== Bos taurus EML3, EML3 protein ==

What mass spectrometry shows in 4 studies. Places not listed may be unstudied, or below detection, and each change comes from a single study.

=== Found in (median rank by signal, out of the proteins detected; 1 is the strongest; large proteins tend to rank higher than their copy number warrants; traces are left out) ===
myoblasts; rank 2500 of 4800 (1 study)
kidney; rank 2700 of 5200 (1 study)
MDBK cells; rank 2100 of 3100 (1 study)
MDBK cells (Bos taurus with Caprine alphaherpesvirus 1); rank 2100 of 3100 (1 study)
arcuate nucleus; rank 2900 of 4300 (1 study)